## Pseudomonas putida Peptidyl-prolyl cis-trans isomerase (ppiB)

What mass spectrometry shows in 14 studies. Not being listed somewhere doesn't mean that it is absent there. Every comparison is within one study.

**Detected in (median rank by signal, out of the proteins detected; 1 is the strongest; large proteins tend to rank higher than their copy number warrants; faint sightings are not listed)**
cultured cells — rank 250 of 2000 (14 studies, middle half 170 to 360)

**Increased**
engineered Pseudomonas putida KT2440 strain 2162 cells; gacA deletion vs parent strain: 1.6× (n=4)
Pseudomonas putida KT2440 strain HGL0638 cultured in M9 glucose medium; isoprenol vs no isoprenol: 1.7× (n=3)
Pseudomonas putida KT2440 strain HGL0640 cultured in M9 glucose medium; isoprenol vs no isoprenol: 1.5× (n=3)

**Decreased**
Pseudomonas putida KT2440 wild-type strain cultures; acetate vs glucose as carbon source: 3× (n=3)
Pseudomonas putida KT2440 wild-type strain cultures; glucose with acetate vs glucose alone: 1.6× (n=3)
genome-reduced Pseudomonas putida KT2440 SEM1.4 cells grown on acetate minimal medium; acetate-evolved clone vs parental strain, both grown in 100 mM acetate: 3× (n=4)
genome-reduced Pseudomonas putida KT2440 SEM1.4 cells grown on acetate minimal medium; gacA E197K and fabB L77P double mutant vs parental strain, both grown in 100 mM acetate: 2.2× (n=4)